**Rotenone-insensitive NADH-ubiquinone oxidoreductase, mitochondrial (NDI1), Saccharomyces cerevisiae**

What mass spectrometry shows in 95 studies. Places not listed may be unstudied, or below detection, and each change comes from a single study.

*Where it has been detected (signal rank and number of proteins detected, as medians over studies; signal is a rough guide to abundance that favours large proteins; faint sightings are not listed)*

- meiotic cells [no. 160 of 2600 (1 study)]
- colonies [no. 200 of 2500 (1 study)]
- cultured cells [no. 760 of 3200 (72 studies, middle half 420 to 1300)]
- yeast bread (Triticum aestivum with Saccharomyces cerevisiae) [no. 810 of 1400 (1 study)]

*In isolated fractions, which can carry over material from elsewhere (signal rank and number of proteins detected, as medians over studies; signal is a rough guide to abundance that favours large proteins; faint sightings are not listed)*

- cultured cells, mitochondria [no. 47 of 2600 (7 studies, 24 to 160)]
- cultured cells, vacuoles [no. 320 of 2100 (1 study)]
- cultured cells, vacuolar membrane [no. 400 of 2600 (1 study)]
- cultured cells, insoluble fraction [no. 450 of 3000 (2 studies, 420 to 480)]
- cultured cells, 3,000 g pellet [no. 520 of 3900 (1 study)]
- cultured cells, 1,000 g pellet [no. 550 of 3900 (1 study)]
- cultured cells, nucleus [no. 690 of 3400 (2 studies, 470 to 900)]
- cultured cells, carbonate-washed membranes [no. 860 of 2900 (1 study)]
- cultured cells, 6,000 g pellet [no. 1100 of 4000 (1 study)]

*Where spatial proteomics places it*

- mitochondrion [yeast cells]

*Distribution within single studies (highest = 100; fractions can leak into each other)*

- fractions of cultured cells: ER membranes, Rtn1 immunoisolation 100, carbonate-washed membranes 100, crude membranes 51, whole 33
- fractions of cultured cells: 3,000 g pellet 100, 1,000 g pellet 73, 6,000 g pellet 30

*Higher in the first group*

- tunicamycin (4 h) vs untreated — wild-type Saccharomyces cerevisiae cells grown in SCD medium — 2.7× (n=4)
- rpn4 deletion vs wild type, both untreated — wild-type Saccharomyces cerevisiae cells grown in SCD medium — 1.8× (n=4)
- tunicamycin (4 h) vs untreated, in rpn4 deletion cells — wild-type Saccharomyces cerevisiae cells grown in SCD medium — 1.6× (n=4)
- 42 °C for 60 min vs 25 °C, wild type — Saccharomyces cerevisiae cells — 2.5× (n=3)
- 48 h vs 24 h of growth, wild type — Saccharomyces cerevisiae whole-cell lysates from liquid culture — 2.3× (n=4)
- 2 h glycerol at 37°C vs glucose, wild type — Saccharomyces cerevisiae BY4741 cells — 2.8× (n=4)
- 2 ug/ml tunicamycin (3 h) vs untreated — whole-cell homogenate of Saccharomyces cerevisiae (strain SSY122) cells grown in SCD medium — 1.7× (n=3)
- ethanol vs glucose as carbon source, wild type — Saccharomyces cerevisiae cells — 38× (n=4)
- oleate vs glucose as carbon source — whole cells of Saccharomyces cerevisiae strain BY4741 — 2.8× (n=4)

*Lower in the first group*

- NatA knockout vs wild type, both grown on glycerol — BY4741 yeast cells — 1.9× (n=3)
- 2 h recovery vs YPE growth, wild type — Saccharomyces cerevisiae cells — 2× (n=3)
- PMR1 deletion vs wild type — Saccharomyces cerevisiae cells grown on synthetic minimal glucose medium for 24 h — 1.3× (n=3)
- atg13 pho81 double deletion vs wild type, both under nitrogen starvation — Saccharomyces cerevisiae W303-derived yeast cells — 1.5× (n=3)

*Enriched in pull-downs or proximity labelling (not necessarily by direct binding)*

- Phb1-ALFA pull-down vs untagged wild type, both treated with DSG — anti-ALFA pull-downs from isolated mitochondria of Saccharomyces cerevisiae W303 strains — 2.5× (n=5)
- His-Hsc82 pull-down vs untagged strain pull-down — cobalt-affinity pull-downs from UV-irradiated Saccharomyces cerevisiae W303 cells — 7.1× (n=3)
- Mic60-PA pull-down vs untagged wild-type control — Protein A affinity purifications from Saccharomyces cerevisiae mitochondria — 17× (n=4)
- intermembrane space APEX vs no APEX, wild type — streptavidin pull-downs of biotinylated proteins from isolated mitochondria of Saccharomyces cerevisiae — 2.4× (n=4)
- Aim11-HA pull-down vs empty vector — anti-HA immunoprecipitates from isolated mitochondria of Saccharomyces cerevisiae — quantified only in Aim11-HA (n=2)

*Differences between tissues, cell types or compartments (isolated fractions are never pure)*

- pellet vs supernatant fraction, unstressed — high-speed sedimentation fractions of cross-linked lysate of Saccharomyces cerevisiae cells expressing Myc-tagged Tpk3 — 2.3× lower (n=3)
- Elo3-isolated ER membranes vs whole cell lysate — Saccharomyces cerevisiae cells expressing Elo3 bait grown in SCD complete medium — 3× higher (n=3)
- Rtn1-isolated ER membranes vs whole cell lysate — Saccharomyces cerevisiae cells expressing Rtn1 bait grown in SCD complete medium — 3.2× higher (n=3)